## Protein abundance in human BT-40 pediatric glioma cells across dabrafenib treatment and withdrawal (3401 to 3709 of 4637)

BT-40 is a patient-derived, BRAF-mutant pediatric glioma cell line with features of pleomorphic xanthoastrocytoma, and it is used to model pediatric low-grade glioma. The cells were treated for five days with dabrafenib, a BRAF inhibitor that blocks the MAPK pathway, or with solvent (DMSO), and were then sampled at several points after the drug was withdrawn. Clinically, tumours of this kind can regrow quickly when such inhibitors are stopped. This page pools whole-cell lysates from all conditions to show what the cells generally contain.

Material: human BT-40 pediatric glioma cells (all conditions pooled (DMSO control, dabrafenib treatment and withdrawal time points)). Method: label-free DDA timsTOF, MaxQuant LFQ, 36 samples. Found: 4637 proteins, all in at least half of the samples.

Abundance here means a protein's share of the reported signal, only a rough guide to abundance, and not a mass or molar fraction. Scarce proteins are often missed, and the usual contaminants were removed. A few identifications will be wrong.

{"Rank": 3401, "Gene": "DICER1", "Abundance (ppm)": 41}
{"Rank": 3402, "Gene": "OSGEPL1", "Abundance (ppm)": 41}
{"Rank": 3403, "Gene": "MRPL2", "Abundance (ppm)": 41}
{"Rank": 3404, "Gene": "IRF2BP1", "Abundance (ppm)": 41}
{"Rank": 3405, "Gene": "FAM136A", "Abundance (ppm)": 41}
{"Rank": 3406, "Gene": "CWF19L1", "Abundance (ppm)": 41}
{"Rank": 3407, "Gene": "CCDC25", "Abundance (ppm)": 41}
{"Rank": 3408, "Gene": "CPS1", "Abundance (ppm)": 41}
{"Rank": 3409, "Gene": "ZHX3", "Abundance (ppm)": 41}
{"Rank": 3410, "Gene": "SETD3", "Abundance (ppm)": 41}
{"Rank": 3411, "Gene": "ERLEC1", "Abundance (ppm)": 41}
{"Rank": 3412, "Gene": "DOCK10", "Abundance (ppm)": 41}
{"Rank": 3413, "Gene": "SCPEP1", "Abundance (ppm)": 41}
{"Rank": 3414, "Gene": "FLAD1", "Abundance (ppm)": 41}
{"Rank": 3415, "Gene": "INTS2", "Abundance (ppm)": 41}
{"Rank": 3416, "Gene": "RCC1L", "Abundance (ppm)": 41}
{"Rank": 3417, "Gene": "BAMBI", "Abundance (ppm)": 41}
{"Rank": 3418, "Gene": "PRKAG1", "Abundance (ppm)": 41}
{"Rank": 3419, "Gene": "PPIL2", "Abundance (ppm)": 41}
{"Rank": 3420, "Gene": "AP5Z1", "Abundance (ppm)": 41}
{"Rank": 3421, "Gene": "PSMG4", "Abundance (ppm)": 40}
{"Rank": 3422, "Gene": "INTS14", "Abundance (ppm)": 40}
{"Rank": 3423, "Gene": "AAGAB", "Abundance (ppm)": 40}
{"Rank": 3424, "Gene": "SRR", "Abundance (ppm)": 40}
{"Rank": 3425, "Gene": "KLHL4", "Abundance (ppm)": 40}
{"Rank": 3426, "Gene": "UTP3", "Abundance (ppm)": 40}
{"Rank": 3427, "Gene": "CLPX", "Abundance (ppm)": 40}
{"Rank": 3428, "Gene": "SLC30A9", "Abundance (ppm)": 40}
{"Rank": 3429, "Gene": "PAK1", "Abundance (ppm)": 40}
{"Rank": 3430, "Gene": "SGTB", "Abundance (ppm)": 40}
{"Rank": 3431, "Gene": "PACS1", "Abundance (ppm)": 40}
{"Rank": 3432, "Gene": "EHMT1", "Abundance (ppm)": 40}
{"Rank": 3433, "Gene": "NDUFAF1", "Abundance (ppm)": 40}
{"Rank": 3434, "Gene": "ARHGAP12", "Abundance (ppm)": 40}
{"Rank": 3435, "Gene": "PAF1", "Abundance (ppm)": 40}
{"Rank": 3436, "Gene": "SNRPE", "Abundance (ppm)": 40}
{"Rank": 3437, "Gene": "PLXNB2", "Abundance (ppm)": 40}
{"Rank": 3438, "Gene": "PSPH", "Abundance (ppm)": 40}
{"Rank": 3439, "Gene": "SCLY", "Abundance (ppm)": 40}
{"Rank": 3440, "Gene": "BCAR3", "Abundance (ppm)": 40}
{"Rank": 3441, "Gene": "NUMB", "Abundance (ppm)": 40}
{"Rank": 3442, "Gene": "VWA8", "Abundance (ppm)": 40}
{"Rank": 3443, "Gene": "PI4KB", "Abundance (ppm)": 40}
{"Rank": 3444, "Gene": "RBM26", "Abundance (ppm)": 40}
{"Rank": 3445, "Gene": "JUNB", "Abundance (ppm)": 40}
{"Rank": 3446, "Gene": "MLLT3", "Abundance (ppm)": 40}
{"Rank": 3447, "Gene": "TMEM222", "Abundance (ppm)": 40}
{"Rank": 3448, "Gene": "UBXN6", "Abundance (ppm)": 40}
{"Rank": 3449, "Gene": "STK38", "Abundance (ppm)": 40}
{"Rank": 3450, "Gene": "MED17", "Abundance (ppm)": 40}
{"Rank": 3451, "Gene": "MSRB3", "Abundance (ppm)": 40}
{"Rank": 3452, "Gene": "CYTH2", "Abundance (ppm)": 40}
{"Rank": 3453, "Gene": "ALS2", "Abundance (ppm)": 40}
{"Rank": 3454, "Gene": "MNAT1", "Abundance (ppm)": 40}
{"Rank": 3455, "Gene": "SMG1", "Abundance (ppm)": 40}
{"Rank": 3456, "Gene": "CCDC93", "Abundance (ppm)": 40}
{"Rank": 3457, "Gene": "RFK", "Abundance (ppm)": 39}
{"Rank": 3458, "Gene": "VPS53", "Abundance (ppm)": 39}
{"Rank": 3459, "Gene": "SYNM", "Abundance (ppm)": 39}
{"Rank": 3460, "Gene": "RAF1", "Abundance (ppm)": 39}
{"Rank": 3461, "Gene": "CPD", "Abundance (ppm)": 39}
{"Rank": 3462, "Gene": "EHBP1L1", "Abundance (ppm)": 39}
{"Rank": 3463, "Gene": "CPSF4", "Abundance (ppm)": 39}
{"Rank": 3464, "Gene": "NAA35", "Abundance (ppm)": 39}
{"Rank": 3465, "Gene": "TEAD1", "Abundance (ppm)": 39}
{"Rank": 3466, "Gene": "TAP2", "Abundance (ppm)": 39}
{"Rank": 3467, "Gene": "THOC2", "Abundance (ppm)": 39}
{"Rank": 3468, "Gene": "CCDC97", "Abundance (ppm)": 39}
{"Rank": 3469, "Gene": "NFIB", "Abundance (ppm)": 39}
{"Rank": 3470, "Gene": "POP4", "Abundance (ppm)": 39}
{"Rank": 3471, "Gene": "LCMT1", "Abundance (ppm)": 39}
{"Rank": 3472, "Gene": "CASP6", "Abundance (ppm)": 39}
{"Rank": 3473, "Gene": "ORC3", "Abundance (ppm)": 39}
{"Rank": 3474, "Gene": "RFC5", "Abundance (ppm)": 39}
{"Rank": 3475, "Gene": "ARHGEF12", "Abundance (ppm)": 39}
{"Rank": 3476, "Gene": "BRD3", "Abundance (ppm)": 39}
{"Rank": 3477, "Gene": "TXNRD2", "Abundance (ppm)": 39}
{"Rank": 3478, "Gene": "ZC3HC1", "Abundance (ppm)": 39}
{"Rank": 3479, "Gene": "RNASEH2A", "Abundance (ppm)": 39}
{"Rank": 3480, "Gene": "DNAJC17", "Abundance (ppm)": 39}
{"Rank": 3481, "Gene": "FKBP11", "Abundance (ppm)": 39}
{"Rank": 3482, "Gene": "L2HGDH", "Abundance (ppm)": 39}
{"Rank": 3483, "Gene": "CEP41", "Abundance (ppm)": 39}
{"Rank": 3484, "Gene": "TTC27", "Abundance (ppm)": 38}
{"Rank": 3485, "Gene": "TBC1D4", "Abundance (ppm)": 38}
{"Rank": 3486, "Gene": "MRPS12", "Abundance (ppm)": 38}
{"Rank": 3487, "Gene": "ACBD5", "Abundance (ppm)": 38}
{"Rank": 3488, "Gene": "LAMTOR3", "Abundance (ppm)": 38}
{"Rank": 3489, "Gene": "XXYLT1", "Abundance (ppm)": 38}
{"Rank": 3490, "Gene": "COL5A2", "Abundance (ppm)": 38}
{"Rank": 3491, "Gene": "R3HDM2", "Abundance (ppm)": 38}
{"Rank": 3492, "Gene": "ZC3H7A", "Abundance (ppm)": 38}
{"Rank": 3493, "Gene": "RABGEF1", "Abundance (ppm)": 38}
{"Rank": 3494, "Gene": "RNGTT", "Abundance (ppm)": 38}
{"Rank": 3495, "Gene": "NCDN", "Abundance (ppm)": 38}
{"Rank": 3496, "Gene": "MRPS5", "Abundance (ppm)": 38}
{"Rank": 3497, "Gene": "MAN2A1", "Abundance (ppm)": 38}
{"Rank": 3498, "Gene": "WAC", "Abundance (ppm)": 38}
{"Rank": 3499, "Gene": "GNE", "Abundance (ppm)": 38}
{"Rank": 3500, "Gene": "SH3BP1", "Abundance (ppm)": 38}
{"Rank": 3501, "Gene": "SAMD9L", "Abundance (ppm)": 38}
{"Rank": 3502, "Gene": "CCDC51", "Abundance (ppm)": 38}
{"Rank": 3503, "Gene": "DHRS3", "Abundance (ppm)": 38}
{"Rank": 3504, "Gene": "PARD3", "Abundance (ppm)": 38}
{"Rank": 3505, "Gene": "IFT25", "Abundance (ppm)": 38}
{"Rank": 3506, "Gene": "ERCC3", "Abundance (ppm)": 38}
{"Rank": 3507, "Gene": "GTPBP6", "Abundance (ppm)": 38}
{"Rank": 3508, "Gene": "PEF1", "Abundance (ppm)": 38}
{"Rank": 3509, "Gene": "TTC28", "Abundance (ppm)": 38}
{"Rank": 3510, "Gene": "NARS2", "Abundance (ppm)": 38}
{"Rank": 3511, "Gene": "GXYLT1", "Abundance (ppm)": 38}
{"Rank": 3512, "Gene": "WAPL", "Abundance (ppm)": 38}
{"Rank": 3513, "Gene": "TOM1", "Abundance (ppm)": 38}
{"Rank": 3514, "Gene": "MTPAP", "Abundance (ppm)": 38}
{"Rank": 3515, "Gene": "PRPSAP1", "Abundance (ppm)": 38}
{"Rank": 3516, "Gene": "AFAP1", "Abundance (ppm)": 38}
{"Rank": 3517, "Gene": "DPM1", "Abundance (ppm)": 38}
{"Rank": 3518, "Gene": "CCDC12", "Abundance (ppm)": 38}
{"Rank": 3519, "Gene": "USP4", "Abundance (ppm)": 37}
{"Rank": 3520, "Gene": "CDC73", "Abundance (ppm)": 37}
{"Rank": 3521, "Gene": "PTRH1", "Abundance (ppm)": 37}
{"Rank": 3522, "Gene": "TOM1L2", "Abundance (ppm)": 37}
{"Rank": 3523, "Gene": "SMC5", "Abundance (ppm)": 37}
{"Rank": 3524, "Gene": "FCHO2", "Abundance (ppm)": 37}
{"Rank": 3525, "Gene": "NACC1", "Abundance (ppm)": 37}
{"Rank": 3526, "Gene": "PIGT", "Abundance (ppm)": 37}
{"Rank": 3527, "Gene": "FBXO30", "Abundance (ppm)": 37}
{"Rank": 3528, "Gene": "CCDC9B", "Abundance (ppm)": 37}
{"Rank": 3529, "Gene": "PCOLCE", "Abundance (ppm)": 37}
{"Rank": 3530, "Gene": "DIAPH2", "Abundance (ppm)": 37}
{"Rank": 3531, "Gene": "MRPS6", "Abundance (ppm)": 37}
{"Rank": 3532, "Gene": "IFRD2", "Abundance (ppm)": 37}
{"Rank": 3533, "Gene": "ZMYM3", "Abundance (ppm)": 37}
{"Rank": 3534, "Gene": "UBE2Q1", "Abundance (ppm)": 37}
{"Rank": 3535, "Gene": "ITCH", "Abundance (ppm)": 37}
{"Rank": 3536, "Gene": "STEAP1", "Abundance (ppm)": 37}
{"Rank": 3537, "Gene": "ALG1", "Abundance (ppm)": 37}
{"Rank": 3538, "Gene": "SRFBP1", "Abundance (ppm)": 37}
{"Rank": 3539, "Gene": "WFS1", "Abundance (ppm)": 37}
{"Rank": 3540, "Gene": "MICAL2", "Abundance (ppm)": 37}
{"Rank": 3541, "Gene": "PMP2", "Abundance (ppm)": 37}
{"Rank": 3542, "Gene": "ARID1B", "Abundance (ppm)": 37}
{"Rank": 3543, "Gene": "RABEP2", "Abundance (ppm)": 37}
{"Rank": 3544, "Gene": "CD274", "Abundance (ppm)": 37}
{"Rank": 3545, "Gene": "KIAA2013", "Abundance (ppm)": 37}
{"Rank": 3546, "Gene": "PYCR3", "Abundance (ppm)": 37}
{"Rank": 3547, "Gene": "PNO1", "Abundance (ppm)": 37}
{"Rank": 3548, "Gene": "EXOSC2", "Abundance (ppm)": 37}
{"Rank": 3549, "Gene": "ATP6V1F", "Abundance (ppm)": 37}
{"Rank": 3550, "Gene": "DMAP1", "Abundance (ppm)": 37}
{"Rank": 3551, "Gene": "PLEKHO2", "Abundance (ppm)": 37}
{"Rank": 3552, "Gene": "PIKFYVE", "Abundance (ppm)": 37}
{"Rank": 3553, "Gene": "ECD", "Abundance (ppm)": 37}
{"Rank": 3554, "Gene": "FYN", "Abundance (ppm)": 37}
{"Rank": 3555, "Gene": "LSM7", "Abundance (ppm)": 37}
{"Rank": 3556, "Gene": "GLA", "Abundance (ppm)": 37}
{"Rank": 3557, "Gene": "ACSS2", "Abundance (ppm)": 37}
{"Rank": 3558, "Gene": "RPTOR", "Abundance (ppm)": 36}
{"Rank": 3559, "Gene": "USP3", "Abundance (ppm)": 36}
{"Rank": 3560, "Gene": "C8orf82", "Abundance (ppm)": 36}
{"Rank": 3561, "Gene": "PLD3", "Abundance (ppm)": 36}
{"Rank": 3562, "Gene": "FOCAD", "Abundance (ppm)": 36}
{"Rank": 3563, "Gene": "RAB13", "Abundance (ppm)": 36}
{"Rank": 3564, "Gene": "LRRC20", "Abundance (ppm)": 36}
{"Rank": 3565, "Gene": "UBL4A", "Abundance (ppm)": 36}
{"Rank": 3566, "Gene": "LRBA", "Abundance (ppm)": 36}
{"Rank": 3567, "Gene": "CAMSAP2", "Abundance (ppm)": 36}
{"Rank": 3568, "Gene": "RALGPS2", "Abundance (ppm)": 36}
{"Rank": 3569, "Gene": "CMC4", "Abundance (ppm)": 36}
{"Rank": 3570, "Gene": "PCCA", "Abundance (ppm)": 36}
{"Rank": 3571, "Gene": "NAXD", "Abundance (ppm)": 36}
{"Rank": 3572, "Gene": "TSSC4", "Abundance (ppm)": 36}
{"Rank": 3573, "Gene": "EIF4EBP2", "Abundance (ppm)": 36}
{"Rank": 3574, "Gene": "DOCK6", "Abundance (ppm)": 36}
{"Rank": 3575, "Gene": "HSD17B8", "Abundance (ppm)": 36}
{"Rank": 3576, "Gene": "CCNT1", "Abundance (ppm)": 36}
{"Rank": 3577, "Gene": "DDX41", "Abundance (ppm)": 36}
{"Rank": 3578, "Gene": "PTPRG", "Abundance (ppm)": 36}
{"Rank": 3579, "Gene": "SMAD4", "Abundance (ppm)": 36}
{"Rank": 3580, "Gene": "ATG13", "Abundance (ppm)": 36}
{"Rank": 3581, "Gene": "UXS1", "Abundance (ppm)": 36}
{"Rank": 3582, "Gene": "MPHOSPH8", "Abundance (ppm)": 36}
{"Rank": 3583, "Gene": "PI4KA", "Abundance (ppm)": 36}
{"Rank": 3584, "Gene": "MED8", "Abundance (ppm)": 36}
{"Rank": 3585, "Gene": "CCNK", "Abundance (ppm)": 36}
{"Rank": 3586, "Gene": "RARS2", "Abundance (ppm)": 36}
{"Rank": 3587, "Gene": "CDC23", "Abundance (ppm)": 36}
{"Rank": 3588, "Gene": "MB21D2", "Abundance (ppm)": 36}
{"Rank": 3589, "Gene": "GABARAPL2", "Abundance (ppm)": 36}
{"Rank": 3590, "Gene": "TBC1D2", "Abundance (ppm)": 35}
{"Rank": 3591, "Gene": "WDHD1", "Abundance (ppm)": 35}
{"Rank": 3592, "Gene": "TASOR", "Abundance (ppm)": 35}
{"Rank": 3593, "Gene": "NEMF", "Abundance (ppm)": 35}
{"Rank": 3594, "Gene": "GATAD2A", "Abundance (ppm)": 35}
{"Rank": 3595, "Gene": "NUFIP2", "Abundance (ppm)": 35}
{"Rank": 3596, "Gene": "FSD1", "Abundance (ppm)": 35}
{"Rank": 3597, "Gene": "LRRC41", "Abundance (ppm)": 35}
{"Rank": 3598, "Gene": "RPP40", "Abundance (ppm)": 35}
{"Rank": 3599, "Gene": "BCL7C", "Abundance (ppm)": 35}
{"Rank": 3600, "Gene": "B3GLCT", "Abundance (ppm)": 35}
{"Rank": 3601, "Gene": "PHF3", "Abundance (ppm)": 35}
{"Rank": 3602, "Gene": "ZMYM4", "Abundance (ppm)": 35}
{"Rank": 3603, "Gene": "WTAP", "Abundance (ppm)": 35}
{"Rank": 3604, "Gene": "DDX54", "Abundance (ppm)": 35}
{"Rank": 3605, "Gene": "HSF1", "Abundance (ppm)": 35}
{"Rank": 3606, "Gene": "PEAR1", "Abundance (ppm)": 35}
{"Rank": 3607, "Gene": "PTPN9", "Abundance (ppm)": 35}
{"Rank": 3608, "Gene": "PRPF39", "Abundance (ppm)": 35}
{"Rank": 3609, "Gene": "UHRF2", "Abundance (ppm)": 35}
{"Rank": 3610, "Gene": "RIF1", "Abundance (ppm)": 35}
{"Rank": 3611, "Gene": "NAA30", "Abundance (ppm)": 35}
{"Rank": 3612, "Gene": "DOP1B", "Abundance (ppm)": 35}
{"Rank": 3613, "Gene": "MGLL", "Abundance (ppm)": 35}
{"Rank": 3614, "Gene": "ZC3H7B", "Abundance (ppm)": 35}
{"Rank": 3615, "Gene": "CARD8", "Abundance (ppm)": 35}
{"Rank": 3616, "Gene": "SCAF1", "Abundance (ppm)": 35}
{"Rank": 3617, "Gene": "FPGT", "Abundance (ppm)": 35}
{"Rank": 3618, "Gene": "NME7", "Abundance (ppm)": 35}
{"Rank": 3619, "Gene": "GUF1", "Abundance (ppm)": 35}
{"Rank": 3620, "Gene": "MCUR1", "Abundance (ppm)": 35}
{"Rank": 3621, "Gene": "VIPAS39", "Abundance (ppm)": 35}
{"Rank": 3622, "Gene": "DHFR", "Abundance (ppm)": 35}
{"Rank": 3623, "Gene": "MBD3", "Abundance (ppm)": 35}
{"Rank": 3624, "Gene": "LARP6", "Abundance (ppm)": 35}
{"Rank": 3625, "Gene": "SLC27A1", "Abundance (ppm)": 35}
{"Rank": 3626, "Gene": "ARFGEF2", "Abundance (ppm)": 35}
{"Rank": 3627, "Gene": "BRD2", "Abundance (ppm)": 35}
{"Rank": 3628, "Gene": "NHERF1", "Abundance (ppm)": 35}
{"Rank": 3629, "Gene": "IQGAP3", "Abundance (ppm)": 35}
{"Rank": 3630, "Gene": "TMF1", "Abundance (ppm)": 35}
{"Rank": 3631, "Gene": "ARHGAP5", "Abundance (ppm)": 35}
{"Rank": 3632, "Gene": "RNASET2", "Abundance (ppm)": 34}
{"Rank": 3633, "Gene": "EXOC2", "Abundance (ppm)": 34}
{"Rank": 3634, "Gene": "RPL7L1", "Abundance (ppm)": 34}
{"Rank": 3635, "Gene": "RSPRY1", "Abundance (ppm)": 34}
{"Rank": 3636, "Gene": "CC2D1B", "Abundance (ppm)": 34}
{"Rank": 3637, "Gene": "TXLNG", "Abundance (ppm)": 34}
{"Rank": 3638, "Gene": "WDR48", "Abundance (ppm)": 34}
{"Rank": 3639, "Gene": "ERBIN", "Abundance (ppm)": 34}
{"Rank": 3640, "Gene": "PPP1R12C", "Abundance (ppm)": 34}
{"Rank": 3641, "Gene": "TRIM26", "Abundance (ppm)": 34}
{"Rank": 3642, "Gene": "PDXP", "Abundance (ppm)": 34}
{"Rank": 3643, "Gene": "SCFD2", "Abundance (ppm)": 34}
{"Rank": 3644, "Gene": "DIP2B", "Abundance (ppm)": 34}
{"Rank": 3645, "Gene": "HERC2", "Abundance (ppm)": 34}
{"Rank": 3646, "Gene": "CEP97", "Abundance (ppm)": 34}
{"Rank": 3647, "Gene": "PRORP", "Abundance (ppm)": 34}
{"Rank": 3648, "Gene": "PLEKHF2", "Abundance (ppm)": 34}
{"Rank": 3649, "Gene": "NDUFB3", "Abundance (ppm)": 34}
{"Rank": 3650, "Gene": "BORCS7", "Abundance (ppm)": 34}
{"Rank": 3651, "Gene": "TOE1", "Abundance (ppm)": 34}
{"Rank": 3652, "Gene": "OSMR", "Abundance (ppm)": 34}
{"Rank": 3653, "Gene": "RDH14", "Abundance (ppm)": 34}
{"Rank": 3654, "Gene": "TMEM11", "Abundance (ppm)": 34}
{"Rank": 3655, "Gene": "VPS51", "Abundance (ppm)": 34}
{"Rank": 3656, "Gene": "GNL2", "Abundance (ppm)": 34}
{"Rank": 3657, "Gene": "METTL26", "Abundance (ppm)": 34}
{"Rank": 3658, "Gene": "MAPK3", "Abundance (ppm)": 34}
{"Rank": 3659, "Gene": "CCDC80", "Abundance (ppm)": 34}
{"Rank": 3660, "Gene": "COQ5", "Abundance (ppm)": 34}
{"Rank": 3661, "Gene": "NUDT4", "Abundance (ppm)": 34}
{"Rank": 3662, "Gene": "ANAPC7", "Abundance (ppm)": 34}
{"Rank": 3663, "Gene": "RETSAT", "Abundance (ppm)": 34}
{"Rank": 3664, "Gene": "MPST", "Abundance (ppm)": 34}
{"Rank": 3665, "Gene": "TIMMDC1", "Abundance (ppm)": 34}
{"Rank": 3666, "Gene": "PAXBP1", "Abundance (ppm)": 34}
{"Rank": 3667, "Gene": "WDR44", "Abundance (ppm)": 33}
{"Rank": 3668, "Gene": "KLC4", "Abundance (ppm)": 33}
{"Rank": 3669, "Gene": "PCGF2", "Abundance (ppm)": 33}
{"Rank": 3670, "Gene": "ATP1B1", "Abundance (ppm)": 33}
{"Rank": 3671, "Gene": "PIK3R4", "Abundance (ppm)": 33}
{"Rank": 3672, "Gene": "PCF11", "Abundance (ppm)": 33}
{"Rank": 3673, "Gene": "GTF2E2", "Abundance (ppm)": 33}
{"Rank": 3674, "Gene": "INTS9", "Abundance (ppm)": 33}
{"Rank": 3675, "Gene": "PNKP", "Abundance (ppm)": 33}
{"Rank": 3676, "Gene": "SAP30", "Abundance (ppm)": 33}
{"Rank": 3677, "Gene": "ELP2", "Abundance (ppm)": 33}
{"Rank": 3678, "Gene": "TEX264", "Abundance (ppm)": 33}
{"Rank": 3679, "Gene": "DAPK3", "Abundance (ppm)": 33}
{"Rank": 3680, "Gene": "DHX57", "Abundance (ppm)": 33}
{"Rank": 3681, "Gene": "SRP19", "Abundance (ppm)": 33}
{"Rank": 3682, "Gene": "SNAP29", "Abundance (ppm)": 33}
{"Rank": 3683, "Gene": "MAP4K3", "Abundance (ppm)": 33}
{"Rank": 3684, "Gene": "POLR2D", "Abundance (ppm)": 33}
{"Rank": 3685, "Gene": "CMTR1", "Abundance (ppm)": 33}
{"Rank": 3686, "Gene": "UBE4A", "Abundance (ppm)": 33}
{"Rank": 3687, "Gene": "DCBLD1", "Abundance (ppm)": 33}
{"Rank": 3688, "Gene": "CHD8", "Abundance (ppm)": 33}
{"Rank": 3689, "Gene": "TUT4", "Abundance (ppm)": 33}
{"Rank": 3690, "Gene": "PDRG1", "Abundance (ppm)": 33}
{"Rank": 3691, "Gene": "FAF1", "Abundance (ppm)": 33}
{"Rank": 3692, "Gene": "RAP2C", "Abundance (ppm)": 33}
{"Rank": 3693, "Gene": "CARD19", "Abundance (ppm)": 33}
{"Rank": 3694, "Gene": "ARPIN", "Abundance (ppm)": 33}
{"Rank": 3695, "Gene": "AMDHD2", "Abundance (ppm)": 33}
{"Rank": 3696, "Gene": "VPS52", "Abundance (ppm)": 33}
{"Rank": 3697, "Gene": "ARHGEF6", "Abundance (ppm)": 33}
{"Rank": 3698, "Gene": "ISOC1", "Abundance (ppm)": 33}
{"Rank": 3699, "Gene": "IMPDH1", "Abundance (ppm)": 33}
{"Rank": 3700, "Gene": "CTNNA2", "Abundance (ppm)": 33}
{"Rank": 3701, "Gene": "ASAH1", "Abundance (ppm)": 33}
{"Rank": 3702, "Gene": "COLGALT2", "Abundance (ppm)": 33}
{"Rank": 3703, "Gene": "TFPI", "Abundance (ppm)": 33}
{"Rank": 3704, "Gene": "KEAP1", "Abundance (ppm)": 33}
{"Rank": 3705, "Gene": "UBL7", "Abundance (ppm)": 33}
{"Rank": 3706, "Gene": "PIK3R2", "Abundance (ppm)": 33}
{"Rank": 3707, "Gene": "EXOC6B", "Abundance (ppm)": 33}
{"Rank": 3708, "Gene": "SFSWAP", "Abundance (ppm)": 33}
{"Rank": 3709, "Gene": "SEMA3C", "Abundance (ppm)": 32}